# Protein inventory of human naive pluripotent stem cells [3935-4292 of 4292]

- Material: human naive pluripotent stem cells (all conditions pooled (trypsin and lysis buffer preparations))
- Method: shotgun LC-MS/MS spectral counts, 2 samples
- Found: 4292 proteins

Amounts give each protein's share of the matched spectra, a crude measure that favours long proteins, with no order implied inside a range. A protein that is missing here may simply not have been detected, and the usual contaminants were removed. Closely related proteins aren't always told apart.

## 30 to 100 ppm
Annexin A8 (ANXA8) [P13928]; ATPase family AAA domain-containing protein 5 (ATAD5) [Q96QE3]; BAR/IMD domain-containing adapter protein 2-like 1 (BAIAP2L1) [Q9UHR4]; BET1-like protein (BET1L) [Q9NYM9]; Calcium/calmodulin-dependent protein kinase type II subunit gamma (CAMK2G) [Q13555]; Borealin (CDCA8) [Q53HL2]; Mitochondrial tRNA methylthiotransferase CDK5RAP1 (CDK5RAP1) [Q96SZ6]; Enoyl-CoA delta isomerase 2 (ECI2) [O75521]; EH domain-containing protein 3 (EHD3) [Q9NZN3].
Filamin-A-interacting protein 1 (FILIP1) [Q7Z7B0]; Putative GTP-binding protein 6 (GTPBP6) [O43824]; HAUS augmin-like complex subunit 1 (HAUS1) [Q96CS2]; Integrator complex subunit 14 (INTS14) [Q96SY0]; M-phase phosphoprotein 8 (MPHOSPH8) [Q99549]; Large ribosomal subunit protein mL40 (MRPL40) [Q9NQ50]; DNA mismatch repair protein Msh3 (MSH3) [P20585]; Microtubule cross-linking factor 2 (MTCL2) [O94964]; Mitochondrial fission regulator 1-like (MTFR1L) [Q9H019].
Myosin-8 (MYH8/MYH2/MYH4) [P13535]; Unconventional myosin-XVIIIa (MYO18A) [Q92614]; Diphosphoinositol polyphosphate phosphohydrolase 1 (NUDT3) [O95989]; ADP-ribose glycohydrolase OARD1 (OARD1) [Q9Y530]; Oxidoreductase NAD-binding domain-containing protein 1 (OXNAD1) [Q96HP4]; Protein phosphatase PTC7 homolog (PPTC7) [Q8NI37]; Pre-mRNA-processing factor 39 (PRPF39) [Q86UA1]; Large ribosomal subunit protein eL42 (RPL36A) [P83881]; Small ribosomal subunit protein eS26 (RPS26) [P62854].
Protein SCO1 homolog, mitochondrial (SCO1) [O75880]; Stromal cell-derived factor 2 (SDF2) [Q99470]; Mothers against decapentaplegic homolog 2 (SMAD2) [Q15796]; SRSF protein kinase 1 (SRPK1) [Q96SB4]; Serine/threonine-protein kinase 4 (STK4/STK3) [Q13043]; Sulfotransferase 1A3 (SULT1A3) [P0DMM9]; Serine/threonine-protein kinase TAO3 (TAOK3) [Q9H2K8]; Tetratricopeptide repeat protein 17 (TTC17) [Q96AE7]; Transcription termination factor 2 (TTF2) [Q9UNY4].
Ubiquitin-conjugating enzyme E2 D1 (UBE2D1) [P51668]; Ubinuclein-2 (UBN2) [Q6ZU65].

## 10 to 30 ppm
Acetoacetyl-CoA synthetase (AACS) [Q86V21]; Serine/threonine-protein kinase LMTK1 (AATK) [Q6ZMQ8]; ATP-binding cassette sub-family D member 1 (ABCD1) [P33897]; Monoacylglycerol lipase ABHD6 (ABHD6) [Q9BV23]; Abl interactor 2 (ABI2) [Q9NYB9]; Tyrosine-protein kinase ABL2 (ABL2) [P42684]; Acyl-CoA dehydrogenase family member 10 (ACAD10) [Q6JQN1]; Medium-chain specific acyl-CoA dehydrogenase, mitochondrial (ACADM) [P11310]; Short-chain specific acyl-CoA dehydrogenase, mitochondrial (ACADS) [P16219]; Short/branched chain specific acyl-CoA dehydrogenase, mitochondrial (ACADSB) [P45954]; Tartrate-resistant acid phosphatase type 5 (ACP5) [P13686]; Angiogenic factor with G patch and FHA domains 1 (AGGF1) [Q8N302]; Anaphase-promoting complex subunit 13 (ANAPC13) [Q9BS18]; Anaphase-promoting complex subunit 2 (ANAPC2) [Q9UJX6]; AP-2 complex subunit sigma (AP2S1) [P53680]; Methylthioribulose-1-phosphate dehydratase (APIP) [Q96GX9]; ADP-ribosylation factor GTPase-activating protein 3 (ARFGAP3) [Q9NP61]; Rho GTPase-activating protein 18 (ARHGAP18) [Q8N392]; Rho GTPase-activating protein 28 (ARHGAP28) [Q9P2N2]; ARL14 effector protein (ARL14EP) [Q8N8R7]; PRA1 family protein 3 (ARL6IP5) [O75915]; Armadillo repeat-containing protein 1 (ARMC1) [Q9NVT9]; Beta-arrestin-2 (ARRB2) [P32121]; Tether containing UBX domain for GLUT4 (ASPSCR1) [Q9BZE9]; Cyclic AMP-dependent transcription factor ATF-2 (ATF2/ATF7) [P15336]; V-type proton ATPase subunit B, kidney isoform (ATP6V1B1) [P15313].
BRISC and BRCA1-A complex member 2 (BABAM2) [Q9NXR7]; BAG family molecular chaperone regulator 5 (BAG5) [Q9UL15]; Breast cancer anti-estrogen resistance protein 1 (BCAR1) [P56945]; Bcl-2-like protein 11 (BCL2L11) [O43521]; BCL-6 corepressor (BCOR) [Q6W2J9]; Breakpoint cluster region protein (BCR) [P11274]; Myc box-dependent-interacting protein 1 (BIN1) [O00499]; Bridge-like lipid transfer protein family member 3A (BLTP3A) [Q6BDS2]; Polycomb complex protein BMI-1 (BMI1) [P35226]; BCL2/adenovirus E1B 19 kDa protein-interacting protein 3 (BNIP3) [Q12983]; BLOC-1-related complex subunit 6 (BORCS6) [Q96GS4]; Bromodomain-containing protein 1 (BRD1) [O95696]; Uncharacterized protein C1orf122 (C1orf122) [Q6ZSJ8]; UPF0488 protein C8orf33 (C8orf33) [Q9H7E9]; Splicing factor Cactin (CACTIN) [Q8WUQ7]; Calpain-2 catalytic subunit (CAPN2) [P17655]; Probable cysteine--tRNA ligase, mitochondrial (CARS2) [Q9HA77]; Thyroid transcription factor 1-associated protein 26 (CCDC59) [Q9P031]; G2/mitotic-specific cyclin-B2 (CCNB2) [O95067]; Cyclin-H (CCNH) [P51946]; Vacuolar fusion protein CCZ1 homolog B (CCZ1B) [P86790]; CD276 antigen (CD276) [Q5ZPR3]; CD59 glycoprotein (CD59) [P13987]; CD70 antigen (CD70) [P32970]; Cell division cycle-associated protein 3 (CDCA3) [Q99618]; CCAAT/enhancer-binding protein beta (CEBPB) [P17676].
Complement factor I (CFI) [P05156]; Charged multivesicular body protein 2b (CHMP2B) [Q9UQN3]; Cytosolic iron-sulfur assembly component 3 (CIAO3) [Q9H6Q4]; Chloride channel CLIC-like protein 1 (CLCC1) [Q96S66]; Cytochrome c oxidase assembly factor 4 homolog, mitochondrial (COA4) [Q9NYJ1]; Conserved oligomeric Golgi complex subunit 7 (COG7) [P83436]; Collagen alpha-1(VI) chain (COL6A1) [P12109]; COMM domain-containing protein 6 (COMMD6) [Q7Z4G1]; COMM domain-containing protein 9 (COMMD9) [Q9P000]; Coordinator of PRMT5 and differentiation stimulator (COPRS) [Q9NQ92]; Ubiquinone biosynthesis monooxygenase COQ6, mitochondrial (COQ6) [Q9Y2Z9]; Atypical kinase COQ8A, mitochondrial (COQ8A) [Q8NI60]; Heme A synthase COX15 (COX15) [Q7KZN9]; Cytochrome c oxidase subunit 7A2-like, mitochondrial (COX7A2L) [O14548]; Cytochrome c oxidase subunit 8A, mitochondrial (COX8A) [P10176]; Tyrosine-protein kinase CSK (CSK) [P41240]; CTP synthase 2 (CTPS2) [Q9NRF8]; Lysosomal protective protein (CTSA) [P10619]; Pre-mRNA-splicing factor CWC25 homolog (CWC25) [Q9NXE8]; Serine/threonine-protein kinase DCLK1 (DCLK1) [O15075]; Dynactin subunit 6 (DCTN6) [O00399]; N(G),N(G)-dimethylarginine dimethylaminohydrolase 1 (DDAH1) [O94760]; ATP-dependent RNA helicase DDX55 (DDX55) [Q8NHQ9]; Desmin (DES) [P17661]; Diacylglycerol kinase zeta (DGKZ) [Q13574]; Delta(24)-sterol reductase (DHCR24) [Q15392].
Probable ATP-dependent RNA helicase DHX40 (DHX40) [Q8IX18]; DIS3-like exonuclease 2 (DIS3L2) [Q8IYB7]; DnaJ homolog subfamily A member 4 (DNAJA4) [Q8WW22]; DnaJ homolog subfamily B member 12 (DNAJB12) [Q9NXW2]; DnaJ homolog subfamily B member 14 (DNAJB14) [Q8TBM8]; DnaJ homolog subfamily C member 1 (DNAJC1) [Q96KC8]; 2-(3-amino-3-carboxypropyl)histidine synthase subunit 2 (DPH2) [Q9BQC3]; Dr1-associated corepressor (DRAP1) [Q14919]; Dual specificity tyrosine-phosphorylation-regulated kinase 1A (DYRK1A) [Q13627]; EF-hand domain-containing protein D1 (EFHD1) [Q9BUP0]; Engulfment and cell motility protein 2 (ELMO2) [Q96JJ3]; ER membrane protein complex subunit 10 (EMC10) [Q5UCC4]; Endonuclease domain-containing 1 protein (ENDOD1) [O94919]; Band 4.1-like protein 3 (EPB41L3) [Q9Y2J2]; Epidermal growth factor receptor kinase substrate 8-like protein 2 (EPS8L2) [Q9H6S3]; General transcription and DNA repair factor IIH helicase/translocase subunit XPB (ERCC3) [P19447]; Ergosterol biosynthetic protein 28 homolog (ERG28) [Q9UKR5]; Endoplasmic reticulum-Golgi intermediate compartment protein 1 (ERGIC1) [Q969X5]; Steroid hormone receptor ERR1 (ESRRA) [P11474]; Exocyst complex component 5 (EXOC5) [O00471]; Fumarylacetoacetase (FAH) [P16930]; Protein FAM118B (FAM118B) [Q9BPY3]; Protein FAM177A1 (FAM177A1) [Q8N128]; Protein FAM83D (FAM83D) [Q9H4H8]; Fanconi anemia group D2 protein (FANCD2) [Q9BXW9]; FAST kinase domain-containing protein 1, mitochondrial (FASTKD1) [Q53R41].
F-box only protein 38 (FBXO38) [Q6PIJ6]; F-box only protein 46 (FBXO46) [Q6PJ61]; rRNA-processing protein FCF1 homolog (FCF1) [Q9Y324]; Fasciculation and elongation protein zeta-2 (FEZ2) [Q9UHY8]; Fibroblast growth factor 4 (FGF4) [P08620]; Peptidyl-prolyl cis-trans isomerase FKBP7 (FKBP7) [Q9Y680]; Flotillin-2 (FLOT2) [Q14254]; Protein furry homolog-like (FRYL) [O94915]; 40S small subunit processome assembly factor 1 (FSAF1) [Q8NDD1]; Follistatin-related protein 1 (FSTL1) [Q12841]; Glutamine amidotransferase-like class 1 domain-containing protein 1 (GATD1) [Q8NB37]; Glutaryl-CoA dehydrogenase, mitochondrial (GCDH) [Q92947]; Ganglioside-induced differentiation-associated protein 1 (GDAP1) [Q8TB36]; Glycerophosphodiester phosphodiesterase 1 (GDE1) [Q9NZC3]; Growth/differentiation factor 15 (GDF15) [Q99988]; Glutamine--fructose-6-phosphate aminotransferase [isomerizing] 2 (GFPT2) [O94808]; ADP-ribosylation factor-binding protein GGA3 (GGA3) [Q9NZ52]; Glomulin (GLMN) [Q92990]; GDP-mannose 4,6 dehydratase (GMDS) [O60547]; GrpE protein homolog 2, mitochondrial (GRPEL2) [Q8TAA5]; General transcription factor IIH subunit 4 (GTF2H4) [Q92759]; General transcription factor 3C polypeptide 6 (GTF3C6) [Q969F1]; Guanylate kinase (GUK1) [Q16774]; Histone H2B type 1-N (H2BC15) [Q99877]; Hydroxyacylglutathione hydrolase, mitochondrial (HAGH) [Q16775]; Hepatoma-derived growth factor-related protein 3 (HDGFL3) [Q9Y3E1].
Hypoxia-inducible factor 1-alpha inhibitor (HIF1AN) [Q9NWT6]; HLA class I histocompatibility antigen, C alpha chain (HLA-C) [P10321]; Porphobilinogen deaminase (HMBS) [P08397]; HMG domain-containing protein 4 (HMGXB4) [Q9UGU5]; Phosphatidylinositide phosphatase SAC2 (INPP5F) [Q9Y2H2]; Integrator complex subunit 11 (INTS11) [Q5TA45]; Integrator complex subunit 5 (INTS5) [Q6P9B9]; Ras GTPase-activating-like protein IQGAP3 (IQGAP3) [Q86VI3]; Interferon regulatory factor 3 (IRF3) [Q14653]; E3 ubiquitin-protein ligase Itchy homolog (ITCH) [Q96J02]; Protein jagunal homolog 1 (JAGN1) [Q8N5M9]; Katanin p80 WD40 repeat-containing subunit B1 (KATNB1) [Q9BVA0]; Keratinocyte-associated transmembrane protein 2 (KCT2) [Q8NC54]; Kelch-like protein 7 (KLHL7) [Q8IXQ5]; Outer kinetochore KNL1 complex subunit KNL1 (KNL1) [Q8NG31]; La-related protein 6 (LARP6) [Q9BRS8]; Lysocardiolipin acyltransferase 1 (LCLAT1) [Q6UWP7]; U6 snRNA-associated Sm-like protein LSm3 (LSM3) [P62310]; LYR motif-containing protein 4 (LYRM4) [Q9HD34]; E3 ubiquitin-protein transferase MAEA (MAEA) [Q7L5Y9]; Mannosyl-oligosaccharide 1,2-alpha-mannosidase IB (MAN1A2) [O60476]; Endoplasmic reticulum mannosyl-oligosaccharide 1,2-alpha-mannosidase (MAN1B1) [Q9UKM7]; Microtubule-associated protein 1 light chain 3 beta 2 (MAP1LC3B2) [A6NCE7]; Dual specificity mitogen-activated protein kinase kinase 6 (MAP2K6) [P52564]; Myristoylated alanine-rich C-kinase substrate (MARCKS) [P29966]; Protein MCM10 homolog (MCM10) [Q7L590].
Mediator of RNA polymerase II transcription subunit 22 (MED22) [Q15528]; Mediator of RNA polymerase II transcription subunit 9 (MED9) [Q9NWA0]; 12S rRNA N(4)-cytidine methyltransferase METTL15 (METTL15) [A6NJ78]; Mitofusin-1 (MFN1) [Q8IWA4]; E3 ubiquitin-protein ligase Midline-1 (MID1) [O15344]; Migration and invasion enhancer 1 (MIEN1) [Q9BRT3]; GATOR2 complex protein MIOS (MIOS) [Q9NXC5]; Methylthioribose-1-phosphate isomerase (MRI1) [Q9BV20]; rRNA methyltransferase 1, mitochondrial (MRM1) [Q6IN84]; Large ribosomal subunit protein mL66 (MRPS18A) [Q9NVS2]; Small ribosomal subunit protein bS6m (MRPS6) [P82932]; Metallothionein-2 (MT2A/MT1G) [P02795]; Metastasis-associated protein MTA1 (MTA1) [Q13330]; 5-formyltetrahydrofolate cyclo-ligase (MTHFS) [P49914]; Phosphatidylinositol-3,5-bisphosphate 3-phosphatase MTMR3 (MTMR3) [Q13615]; Mitochondrial ubiquitin ligase activator of NFKB 1 (MUL1) [Q969V5]; Deubiquitinase MYSM1 (MYSM1) [Q5VVJ2]; N-alpha-acetyltransferase 20 (NAA20) [P61599]; Nuclear prelamin A recognition factor (NARF) [Q9UHQ1]; Nuclear distribution protein nudE homolog 1 (NDE1) [Q9NXR1]; Protein NDRG1 (NDRG1) [Q92597]; NADH dehydrogenase [ubiquinone] 1 subunit C2 (NDUFC2) [O95298]; NADH dehydrogenase [ubiquinone] iron-sulfur protein 5 (NDUFS5) [O43920]; Protein NEDD1 (NEDD1) [Q8NHV4]; E3 ubiquitin-protein ligase NEDD4-like (NEDD4L) [Q96PU5]; Neurofibromin (NF1) [P21359].
Merlin (NF2) [P35240]; Neugrin (NGRN) [Q9NPE2]; Non-homologous end-joining factor 1 (NHEJ1) [Q9H9Q4]; Protein NipSnap homolog 3A (NIPSNAP3A) [Q9UFN0]; Deaminated glutathione amidase (NIT1) [Q86X76]; NPC intracellular cholesterol transporter 1 (NPC1) [O15118]; Nuclear receptor subfamily 2 group C member 1 (NR2C1) [P13056]; Cytosolic Fe-S cluster assembly factor NUBP2 (NUBP2) [Q9Y5Y2]; FMR1-interacting protein NUFIP1 (NUFIP1) [Q9UHK0]; Nucleoporin NUP42 (NUP42) [O15504]; 5-oxoprolinase (OPLAH) [O14841]; Protein OS-9 (OS9) [Q13438]; Oxysterol-binding protein-related protein 9 (OSBPL9) [Q96SU4]; Deubiquitinase OTUD6B (OTUD6B) [Q8N6M0]; Oxidoreductase-like domain-containing protein 1 (OXLD1) [Q5BKU9]; 3-oxoacyl-[acyl-carrier-protein] synthase, mitochondrial (OXSM) [Q9NWU1]; Protein PALS1 (PALS1) [Q8N3R9]; Pre-B-cell leukemia transcription factor 1 (PBX1) [P40424]; Pterin-4-alpha-carbinolamine dehydratase 2 (PCBD2) [Q9H0N5]; Procollagen C-endopeptidase enhancer 1 (PCOLCE) [Q15113]; Programmed cell death protein 2 (PDCD2) [Q16342]; PDZ and LIM domain protein 2 (PDLIM2) [Q96JY6]; Astrocytic phosphoprotein PEA-15 (PEA15) [Q15121]; Putative PIP5K1A and PSMD4-like protein (PIPSL) [A2A3N6]; Putative phospholipase B-like 2 (PLBD2) [Q8NHP8]; Phospholipid scramblase 1 (PLSCR1) [O15162].
Protein PML (PML) [P29590]; GDP-fucose protein O-fucosyltransferase 2 (POFUT2) [Q9Y2G5]; DNA polymerase epsilon subunit 2 (POLE2) [P56282]; DNA polymerase epsilon subunit 4 (POLE4) [Q9NR33]; DNA-directed RNA polymerases I, II, and III subunit RPABC5 (POLR2L) [P62875]; DNA-directed RNA polymerase III subunit RPC1 (POLR3A) [O14802]; DNA-directed RNA polymerase III subunit RPC5 (POLR3E) [Q9NVU0]; Serum paraoxonase/arylesterase 2 (PON2) [Q15165]; Serine/threonine-protein phosphatase 2A catalytic subunit beta isoform (PPP2CB) [P62714]; Pre-mRNA-splicing factor 18 (PRPF18) [Q99633]; Protein PRR14L (PRR14L) [Q5THK1]; Receptor-type tyrosine-protein phosphatase delta (PTPRD) [P23468]; Pumilio homolog 2 (PUM2) [Q8TB72]; Transcriptional activator protein Pur-alpha (PURA) [Q00577]; Pseudouridylate synthase PUS7L (PUS7L) [Q9H0K6]; Nicotinate-nucleotide pyrophosphorylase [carboxylating] (QPRT) [Q15274]; Ras-related protein Rab-33B (RAB33B) [Q9H082]; Ras-related protein Rab-8B (RAB8B) [Q92930]; Ankycorbin (RAI14) [Q9P0K7]; Ras-related protein Ral-B (RALB) [P11234]; RNA guanine-N7 methyltransferase activating subunit (RAMAC) [Q9BTL3]; RNA-binding protein 24 (RBM24/RBM38) [Q9BX46]; RNA-binding motif protein, X-linked 2 (RBMX2) [Q9Y388]; All-trans-retinol 13,14-reductase (RETSAT) [Q6NUM9]; MHC class II regulatory factor RFX1 (RFX1) [P22670]; RANBP2-like and GRIP domain-containing protein 1 (RGPD1/RGPD2) [P0DJD0].
Retinitis pigmentosa 9 protein (RP9) [Q8TA86]; Large ribosomal subunit protein uL29 (RPL35) [P42766]; Ribosomal protein eL42-like (RPL36AL) [Q969Q0]; Large ribosomal subunit protein eL38 (RPL38) [P63173]; Ribonuclease P protein subunit p30 (RPP30) [P78346]; Ribonuclease P protein subunit p38 (RPP38) [P78345]; Ribosomal protein eS27-like (RPS27L) [Q71UM5]; Ribosomal protein S6 kinase alpha-4 (RPS6KA4) [O75676]; Ribosomal protein S6 kinase beta-1 (RPS6KB1) [P23443]; Ribosomal protein S6 kinase beta-2 (RPS6KB2) [Q9UBS0]; Ribonucleoside-diphosphate reductase subunit M2 B (RRM2B) [Q7LG56]; Retinoid-inducible serine carboxypeptidase (SCPEP1) [Q9HB40]; Selenoprotein K (SELENOK) [Q9Y6D0]; Thioredoxin reductase-like selenoprotein T (SELENOT) [P62341]; Semaphorin-4C (SEMA4C) [Q9C0C4]; Septin-10 (SEPTIN10) [Q9P0V9]; Histone-lysine N-methyltransferase SETD1A (SETD1A) [O15047]; Histone-lysine N-methyltransferase SETMAR (SETMAR) [Q53H47]; Splicing factor, suppressor of white-apricot homolog (SFSWAP) [Q12872]; Thiamine transporter 2 (SLC19A3) [Q9BZV2]; Mitochondrial dicarboxylate carrier (SLC25A10) [Q9UBX3]; Sodium-coupled neutral amino acid symporter 2 (SLC38A2) [Q96QD8]; SWI/SNF-related matrix-associated actin-dependent regulator of chromatin subfamily A member 1 (SMARCA1) [P28370]; Structural maintenance of chromosomes protein 6 (SMC6) [Q96SB8]; Small integral membrane protein 12 (SMIM12) [Q96EX1]; Beta-2-syntrophin (SNTB2) [Q13425].
Snurportin-1 (SNUPN) [O95149]; Sorting nexin-12 (SNX12) [Q9UMY4]; Sorting nexin-21 (SNX21) [Q969T3]; Sorting nexin-24 (SNX24) [Q9Y343]; Protein Spindly (SPDL1) [Q96EA4]; Sepiapterin reductase (SPR) [P35270]; Microtubule nucleation factor SSNA1 (SSNA1) [O43805]; Translocon-associated protein subunit gamma (SSR3) [Q9UNL2]; Serine/threonine-protein kinase 26 (STK26) [Q9P289]; Serine/threonine-protein kinase 3 (STK3) [Q13188]; Syntaxin-8 (STX8) [Q9UNK0]; Transcription factor SPT20 homolog (SUPT20H) [Q8NEM7]; Transcription initiation factor TFIID subunit 10 (TAF10) [Q12962]; TATA box-binding protein-associated factor RNA polymerase I subunit B (TAF1B) [Q53T94]; Protein TASOR (TASOR) [Q9UK61]; Tubulin-specific chaperone cofactor E-like protein (TBCEL) [Q5QJ74]; Transcription factor 12 (TCF12) [Q99081]; Tyrosyl-DNA phosphodiesterase 1 (TDP1) [Q9NUW8]; Tudor and KH domain-containing protein (TDRKH) [Q9Y2W6]; Transcriptional enhancer factor TEF-3 (TEAD4) [Q15561]; Telomere length regulation protein TEL2 homolog (TELO2) [Q9Y4R8]; Methylcytosine dioxygenase TET1 (TET1) [Q8NFU7]; Testis-expressed protein 264 (TEX264) [Q9Y6I9]; Transcription factor AP-4 (TFAP4) [Q01664]; Triokinase/FMN cyclase (TKFC) [Q3LXA3]; Transmembrane emp24 domain-containing protein 3 (TMED3) [Q9Y3Q3].
Transmembrane protein 222 (TMEM222) [Q9H0R3]; Mitochondrial import receptor subunit TOM5 homolog (TOMM5) [Q8N4H5]; Torsin-1A (TOR1A) [O14656]; Protein-tyrosine sulfotransferase 2 (TPST2) [O60704]; TNF receptor-associated factor 2 (TRAF2) [Q12933]; TNF receptor-associated factor 4 (TRAF4) [Q9BUZ4]; Translocating chain-associated membrane protein 1 (TRAM1) [Q15629]; Trafficking protein particle complex subunit 5 (TRAPPC5) [Q8IUR0]; E3 ubiquitin-protein ligase TRIM22 (TRIM22) [Q8IYM9]; E3 ubiquitin-protein ligase TRIM32 (TRIM32) [Q13049]; Telomerase RNA component interacting RNase (TRIR) [Q9BQ61]; tRNA (guanine(26)-N(2))-dimethyltransferase (TRMT1) [Q9NXH9]; Mitochondrial tRNA-specific 2-thiouridylase 1 (TRMU) [O75648]; Unconventional prefoldin RPB5 interactor 1 (URI1) [O94763]; Ubiquitin carboxyl-terminal hydrolase 13 (USP13) [Q92995]; Probable U3 small nucleolar RNA-associated protein 11 (UTP11) [Q9Y3A2]; Utrophin (UTRN) [P46939]; Vitamin K epoxide reductase complex subunit 1-like protein 1 (VKORC1L1) [Q8N0U8]; Vacuolar protein sorting-associated protein 11 homolog (VPS11) [Q9H270]; Vacuolar protein sorting-associated protein 26C (VPS26C) [O14972]; WW domain-containing adapter protein with coiled-coil (WAC) [Q9BTA9]; Actin-binding protein WASF2 (WASF2) [Q9Y6W5]; Wolframin (WFS1) [O76024]; Tyrosine-protein kinase Yes (YES1) [P07947]; Protein yippee-like 5 (YPEL5) [P62699]; Zinc finger CCCH domain-containing protein 7B (ZC3H7B) [Q9UGR2].
Palmitoyltransferase ZDHHC20 (ZDHHC20) [Q5W0Z9]; Zinc finger FYVE domain-containing protein 16 (ZFYVE16) [Q7Z3T8]; Zinc finger protein 100 (ZNF100) [Q8IYN0]; Zinc finger protein 143 (ZNF143) [P52747]; Zinc finger protein 280C (ZNF280C) [Q8ND82]; Zinc finger protein 462 (ZNF462) [Q96JM2]; Zinc finger protein 675 (ZNF675) [Q8TD23]; Zinc finger protein 830 (ZNF830) [Q96NB3].